# Homo sapiens TRAPPC2 Trafficking protein particle complex subunit 2

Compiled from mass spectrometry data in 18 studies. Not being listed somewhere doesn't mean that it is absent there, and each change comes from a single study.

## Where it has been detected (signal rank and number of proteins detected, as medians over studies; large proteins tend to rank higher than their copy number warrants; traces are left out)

- kidney [no. 3200 of 6400 (1 study)]
- Ramos cells [no. 2700 of 4500 (1 study)]
- MM.1S cells [no. 2900 of 5400 (1 study)]
- HFFF-TERT fibroblasts (Homo sapiens with human cytomegalovirus) [no. 3300 of 5800 (1 study)]
- temporal cortex [no. 3300 of 5300 (1 study)]
- CD4+CCR6+ T cells [no. 3200 of 5000 (1 study)]
- HFFF-TERT fibroblasts (Homo sapiens with Vaccinia virus) [no. 4000 of 7200 (1 study)]
- HFFF-TERT fibroblasts [no. 4100 of 7000 (1 study)]
- Panc-1 cells [no. 4100 of 6900 (2 studies, 3600 to 4500)]
- MRC-5 cells (Homo sapiens with Simian adenovirus Y25 with Severe acute respiratory syndrome coronavirus 2) [no. 3900 of 5900 (1 study)]
- MRC-5 cells [no. 4000 of 5900 (1 study)]
- K562 cells [no. 4700 of 8100 (1 study)]
- NALM-6 cells [no. 4700 of 8100 (1 study)]
- HUVEC [no. 4400 of 6500 (1 study)]
- lung [no. 5700 of 8800 (1 study)]
- SW480 cells [no. 5400 of 7900 (1 study)]

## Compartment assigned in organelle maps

- cytosol [SGBS preadipocytes]

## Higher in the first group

- co-culture with neural progenitor cells vs spheroids alone [human MCF-7 breast cancer cells FACS-sorted from 3D spheroids]: 2.8x (n=4)
- formalin-fixed paraffin-embedded vs fresh frozen preservation [WHO grade I meningioma tumour tissue from patients]: 2.2x (n=8)

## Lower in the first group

- SW620 vs SW480 cells [human SW620 colorectal adenocarcinoma cells vs human SW480 colorectal adenocarcinoma cells]: 1.4x (n=3)
- reconditioning with whole blood vs decellularized [tissue-engineered human veins]: 1.4x (n=15)